== prps-1 – ribose-phosphate diphosphokinase, Caenorhabditis elegans ==

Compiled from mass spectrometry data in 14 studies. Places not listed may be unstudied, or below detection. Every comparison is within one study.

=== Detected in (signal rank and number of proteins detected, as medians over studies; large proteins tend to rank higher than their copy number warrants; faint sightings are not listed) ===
- whole organism  #750 of 5100 (3 studies, 610 to 780)
- embryo  #470 of 1900 (1 study)
- whole animal  #760 of 4700 (2 studies, 430 to 1100)
- whole worm  #480 of 1400 (1 study)
- whole body  #580 of 1200 (5 studies, 430 to 690)
- L4 larva  #870 of 1700 (1 study)

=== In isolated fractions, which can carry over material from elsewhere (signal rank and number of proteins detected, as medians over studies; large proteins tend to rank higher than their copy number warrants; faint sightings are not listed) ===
- whole animal, insoluble fraction  #740 of 3900 (1 study)